Title: LOC100216577 Coatomer subunit beta', Zea mays

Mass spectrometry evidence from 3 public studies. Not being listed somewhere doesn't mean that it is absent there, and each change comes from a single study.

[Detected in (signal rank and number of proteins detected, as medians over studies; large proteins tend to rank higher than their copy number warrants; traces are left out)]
  root | no. 330 of 1000 (3 studies, 160 to 550)
  leaf | no. 980 of 1500 (1 study)

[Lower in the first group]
  PEG osmotic stress vs control in sensitive line — leaves of popcorn maize seedlings of the osmotic-sensitive inbred line 1877-3 — quantified only in Sensitive control (n=3)